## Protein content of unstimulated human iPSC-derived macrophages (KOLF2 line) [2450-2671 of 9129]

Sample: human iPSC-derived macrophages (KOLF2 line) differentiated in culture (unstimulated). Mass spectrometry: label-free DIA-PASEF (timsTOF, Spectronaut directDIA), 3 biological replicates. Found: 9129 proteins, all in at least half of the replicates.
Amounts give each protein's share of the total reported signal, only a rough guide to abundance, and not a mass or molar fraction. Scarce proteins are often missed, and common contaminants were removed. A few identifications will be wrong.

Rank	Gene name	Name	Amount (ppm)
2450	LYPLA2	Acyl-protein thioesterase 2	59
2451	ARL6	ADP-ribosylation factor-like protein 6	59
2452	CARMIL1	F-actin-uncapping protein LRRC16A	59
2453	CLASP2	CLIP-associating protein 2	59
2454	EXOC1	Exocyst complex component 1	59
2455	PELP1	Proline-, glutamic acid- and leucine-rich protein 1	59
2456	MARCHF5	E3 ubiquitin-protein ligase MARCHF5	58
2457	MT2A	Metallothionein-2	58
2458	ARHGAP25	Rho GTPase-activating protein 25	58
2459	LSG1	Large subunit GTPase 1 homolog	58
2460	PEX14	Peroxisomal membrane protein PEX14	58
2461	RNF114	E3 ubiquitin-protein ligase RNF114	58
2462	F11R	Junctional adhesion molecule A	58
2463	DFFA	DNA fragmentation factor subunit alpha	58
2464	MPHOSPH10	U3 small nucleolar ribonucleoprotein protein MPP10	58
2465	PLIN2	Perilipin-2	58
2466	AP3S1	AP-3 complex subunit sigma-1	58
2467	OSTM1	Osteopetrosis-associated transmembrane protein 1	58
2468	FLCN	Folliculin	58
2469	COQ9	Ubiquinone biosynthesis protein COQ9, mitochondrial	58
2470	SYAP1	Synapse-associated protein 1	58
2471	MRPS18B	Small ribosomal subunit protein mS40	58
2472	TMEM33	Transmembrane protein 33	58
2473	CNBP	CCHC-type zinc finger nucleic acid binding protein	58
2474	CPNE8	Copine-8	58
2475	TACC1	Transforming acidic coiled-coil-containing protein 1	58
2476	SPG21	Maspardin	58
2477	SNX18	Sorting nexin-18	58
2478	MRPS25	Small ribosomal subunit protein mS25	58
2479	GPKOW	G-patch domain and KOW motifs-containing protein	58
2480	DHFR	Dihydrofolate reductase	58
2481	DDB2	DNA damage-binding protein 2	58
2482	RBM47	RNA-binding protein 47	58
2483	GMPPA	Mannose-1-phosphate guanylyltransferase regulatory subunit alpha	57
2484	NOSIP	Nitric oxide synthase-interacting protein	57
2485	MRPL24	Large ribosomal subunit protein uL24m	57
2486	HAGH	Hydroxyacylglutathione hydrolase, mitochondrial	57
2487	NAT10	RNA cytidine acetyltransferase	57
2488	TP53RK	EKC/KEOPS complex subunit TP53RK	57
2489	TP53I3	Quinone oxidoreductase PIG3	57
2490	SEPTIN8	Septin-8	57
2491	SIGLEC10	Sialic acid-binding Ig-like lectin 10	57
2492	DAPK1	Death-associated protein kinase 1	57
2493	COPS7A	COP9 signalosome complex subunit 7a	57
2494	JAK1	Tyrosine-protein kinase JAK1	57
2495	PREX1	Phosphatidylinositol 3,4,5-trisphosphate-dependent Rac exchanger 1 protein	57
2496	SLC25A40	Mitochondrial glutathione transporter SLC25A40	57
2497	CCAR1	Cell division cycle and apoptosis regulator protein 1	57
2498	MRPL44	Large ribosomal subunit protein mL44	57
2499	GGA1	ADP-ribosylation factor-binding protein GGA1	57
2500	CA2	Carbonic anhydrase 2	57
2501	EXOSC10	Exosome complex component 10	57
2502	PSMF1	Proteasome inhibitor PI31 subunit	57
2503	PVR	Poliovirus receptor	57
2504	LEMD2	LEM domain-containing protein 2	57
2505	MRPL49	Large ribosomal subunit protein mL49	57
2506	TOP2A	DNA topoisomerase 2-alpha	57
2507	CDS2	Phosphatidate cytidylyltransferase 2	57
2508	CRYZ	Quinone oxidoreductase	57
2509	RPL13A	Large ribosomal subunit protein uL13	56
2510	BABAM2	BRISC and BRCA1-A complex member 2	56
2511	SDR39U1	Epimerase family protein SDR39U1	56
2512	HUWE1	E3 ubiquitin-protein ligase HUWE1	56
2513	CDC123	Translation initiation factor eIF2 assembly protein	56
2514	POLR2K	DNA-directed RNA polymerases I, II, and III subunit RPABC4	56
2515	SWAP70	Switch-associated protein 70	56
2516	NDUFS7	NADH dehydrogenase [ubiquinone] iron-sulfur protein 7, mitochondrial	56
2517	ARFGAP2	ADP-ribosylation factor GTPase-activating protein 2	56
2518	NUP214	Nuclear pore complex protein Nup214	56
2519	PTPN12	Tyrosine-protein phosphatase non-receptor type 12	56
2520	EXOSC8	Exosome complex component RRP43	56
2521	DYNC1I2	Cytoplasmic dynein 1 intermediate chain 2	56
2522	CNOT7	CCR4-NOT transcription complex subunit 7	56
2523	RANBP9	Ran-binding protein 9	56
2524	TEX10	Testis-expressed protein 10	56
2525	ITGA6	Integrin alpha-6	56
2526	AP3B1	AP-3 complex subunit beta-1	56
2527	USP15	Ubiquitin carboxyl-terminal hydrolase 15	56
2528	MAD1L1	Mitotic spindle assembly checkpoint protein MAD1	56
2529	SCAMP1	Secretory carrier-associated membrane protein 1	56
2530	RALB	Ras-related protein Ral-B	56
2531	CPM	Carboxypeptidase M	56
2532	PIK3AP1	Phosphoinositide 3-kinase adapter protein 1	56
2533	SNRPF	Small nuclear ribonucleoprotein F	56
2534	SPIN1	Spindlin-1	56
2535	CREB1	Cyclic AMP-responsive element-binding protein 1	56
2536	IPO4	Importin-4	55
2537	PRPSAP2	Phosphoribosyl pyrophosphate synthase-associated protein 2	55
2538	SHOC2	Leucine-rich repeat protein SHOC-2	55
2539	IRF2BPL	Probable E3 ubiquitin-protein ligase IRF2BPL	55
2540	RSF1	Remodeling and spacing factor 1	55
2541	ZNF638	Zinc finger protein 638	55
2542	SCAF4	SR-related and CTD-associated factor 4	55
2543	PTK2	Focal adhesion kinase 1	55
2544	CSNK2B	Casein kinase II subunit beta	55
2545	PDP1	[Pyruvate dehydrogenase [acetyl-transferring]]-phosphatase 1, mitochondrial	55
2546	HGS	Hepatocyte growth factor-regulated tyrosine kinase substrate	55
2547	SLC4A7	Sodium bicarbonate cotransporter 3	55
2548	EIF5B	Eukaryotic translation initiation factor 5B	55
2549	EP300	Histone acetyltransferase p300	55
2550	CSNK2A2IP	Casein kinase II subunit alpha'-interacting protein	55
2551	USP8	Ubiquitin carboxyl-terminal hydrolase 8	55
2552	PSMB8	Proteasome subunit beta type-8	55
2553	ADPRS	ADP-ribosylhydrolase ARH3	55
2554	ACP5	Tartrate-resistant acid phosphatase type 5	55
2555	ZFYVE21	Zinc finger FYVE domain-containing protein 21	55
2556	LDLRAP1	Low density lipoprotein receptor adapter protein 1	55
2557	GLIPR2	Golgi-associated plant pathogenesis-related protein 1	55
2558	TMEM165	Putative divalent cation/proton antiporter TMEM165	55
2559	GIMAP8	GTPase IMAP family member 8	55
2560	MRPS9	Small ribosomal subunit protein uS9m	55
2561	RPA1	Replication protein A 70 kDa DNA-binding subunit	54
2562	AP5B1	AP-5 complex subunit beta-1	54
2563	GALNT11	Polypeptide N-acetylgalactosaminyltransferase 11	54
2564	MAPRE2	Microtubule-associated protein RP/EB family member 2	54
2565	NRBP1	Nuclear receptor-binding protein	54
2566	MRPS18C	Small ribosomal subunit protein bS18m	54
2567	GRAMD4	GRAM domain-containing protein 4	54
2568	RCOR1	REST corepressor 1	54
2569	RBPJ	Recombining binding protein suppressor of hairless	54
2570	MTHFS	5-formyltetrahydrofolate cyclo-ligase	54
2571	TMBIM1	Protein lifeguard 3	54
2572	MRPL17	Large ribosomal subunit protein bL17m	54
2573	LNPK	Endoplasmic reticulum junction formation protein lunapark	54
2574	VPS28	Vacuolar protein sorting-associated protein 28 homolog	54
2575	SUN2	SUN domain-containing protein 2	54
2576	OPA3	Optic atrophy 3 protein	54
2577	IDS	Iduronate 2-sulfatase	54
2578	MERTK	Tyrosine-protein kinase Mer	54
2579	PTBP3	Polypyrimidine tract-binding protein 3	54
2580	CNOT3	CCR4-NOT transcription complex subunit 3	54
2581	PARP12	Protein mono-ADP-ribosyltransferase PARP12	54
2582	TUSC2	Tumor suppressor candidate 2	54
2583	CLUH	Clustered mitochondria protein homolog	54
2584	APOO	MICOS complex subunit MIC26	54
2585	LGALS8	Galectin-8	54
2586	STK11IP	Serine/threonine-protein kinase 11-interacting protein	54
2587	SNRNP70	U1 small nuclear ribonucleoprotein 70 kDa	54
2588	YBX3	Y-box-binding protein 3	54
2589	CYB5B	Cytochrome b5 type B	54
2590	FADS2	Acyl-CoA 6-desaturase	54
2591	TNFAIP1	BTB/POZ domain-containing adapter for CUL3-mediated RhoA degradation protein 2	54
2592	PANX1	Pannexin-1	54
2593	CD44	CD44 antigen	54
2594	BPNT1	3'(2'),5'-bisphosphate nucleotidase 1	54
2595	TSN	Translin	54
2596	BRK1	Protein BRICK1	53
2597	DOK3	Docking protein 3	53
2598	COL2A1	Collagen alpha-1(II) chain	53
2599	RAVER1	Ribonucleoprotein PTB-binding 1	53
2600	IFIT3	Interferon-induced protein with tetratricopeptide repeats 3	53
2601	PLA2G4A	Cytosolic phospholipase A2	53
2602	FCGBP	IgGFc-binding protein	53
2603	EIPR1	EARP and GARP complex-interacting protein 1	53
2604	GOSR1	Golgi SNAP receptor complex member 1	53
2605	UBXN1	UBX domain-containing protein 1	53
2606	RBM22	Pre-mRNA-splicing factor RBM22	53
2607	EMC6	ER membrane protein complex subunit 6	53
2608	STAT2	Signal transducer and activator of transcription 2	53
2609	NRP2	Neuropilin-2	53
2610	RASSF2	Ras association domain-containing protein 2	53
2611	RASSF4	Ras association domain-containing protein 4	53
2612	SCRIB	Protein scribble homolog	53
2613	PUS1	Pseudouridylate synthase 1 homolog	53
2614	NMT1	Glycylpeptide N-tetradecanoyltransferase 1	53
2615	ATXN2L	Ataxin-2-like protein	53
2616	NHLRC3	NHL repeat-containing protein 3	53
2617	SMARCD3	SWI/SNF-related matrix-associated actin-dependent regulator of chromatin subfamily D member 3	53
2618	TRAPPC6B	Trafficking protein particle complex subunit 6B	53
2619	ANKHD1	Ankyrin repeat and KH domain-containing protein 1	53
2620	GOLGA4	Golgin subfamily A member 4	53
2621	TP53BP1	TP53-binding protein 1	53
2622	RPS27A	Ubiquitin-ribosomal protein eS31 fusion protein	53
2623	KYAT3	Kynurenine--oxoglutarate transaminase 3	53
2624	NADK2	NAD kinase 2, mitochondrial	53
2625	NUP35	Nucleoporin NUP35	53
2626	DERA	Deoxyribose-phosphate aldolase	53
2627	MAPKAPK2	MAP kinase-activated protein kinase 2	53
2628	EFR3A	Protein EFR3 homolog A	52
2629	MED14	Mediator of RNA polymerase II transcription subunit 14	52
2630	ZFPL1	Zinc finger protein-like 1	52
2631	CLINT1	Clathrin interactor 1	52
2632	GNL1	Guanine nucleotide-binding protein-like 1	52
2633	PHC2	Polyhomeotic-like protein 2	52
2634	TFG	Protein TFG	52
2635	UQCR10	Cytochrome b-c1 complex subunit 9	52
2636	SEPHS1	Selenide, water dikinase 1	52
2637	NXF1	Nuclear RNA export factor 1	52
2638	GPHN	Gephyrin	52
2639	MTMR14	Phosphatidylinositol-3,5-bisphosphate 3-phosphatase MTMR14	52
2640	STX6	Syntaxin-6	52
2641	RABL3	Rab-like protein 3	52
2642	PPIL4	Peptidyl-prolyl cis-trans isomerase-like 4	52
2643	L2HGDH	L-2-hydroxyglutarate dehydrogenase, mitochondrial	52
2644	OXA1L	Mitochondrial inner membrane protein OXA1L	52
2645	GALE	UDP-glucose 4-epimerase	52
2646	SART3	Spliceosome associated factor 3, U4/U6 recycling protein	52
2647	UBAP2L	Ubiquitin-associated protein 2-like	52
2648	GRPEL1	GrpE protein homolog 1, mitochondrial	52
2649	PPP5C	Serine/threonine-protein phosphatase 5	52
2650	CDC23	Cell division cycle protein 23 homolog	52
2651	TSPO	Translocator protein	52
2652	PTDSS2	Phosphatidylserine synthase 2	52
2653	RAB12	Ras-related protein Rab-12	52
2654	SMAP1	Stromal membrane-associated protein 1	52
2655	IGBP1	Immunoglobulin-binding protein 1	52
2656	DENR	Density-regulated protein	52
2657	EXOC7	Exocyst complex component 7	52
2658	AGL	Glycogen debranching enzyme	52
2659	PPP4R1	Serine/threonine-protein phosphatase 4 regulatory subunit 1	52
2660	RPL23A	Large ribosomal subunit protein uL23	52
2661	ADAM28	Disintegrin and metalloproteinase domain-containing protein 28	52
2662	PLA2G7	Platelet-activating factor acetylhydrolase	52
2663	POLD1	DNA polymerase delta catalytic subunit	52
2664	IQGAP3	Ras GTPase-activating-like protein IQGAP3	51
2665	SPRYD7	SPRY domain-containing protein 7	51
2666	ANAPC7	Anaphase-promoting complex subunit 7	51
2667	AP1G1	AP-1 complex subunit gamma-1	51
2668	LIMD1	LIM domain-containing protein 1	51
2669	MT-ND1	NADH-ubiquinone oxidoreductase chain 1	51
2670	OCIAD1	OCIA domain-containing protein 1	51
2671	LARP7	La-related protein 7	51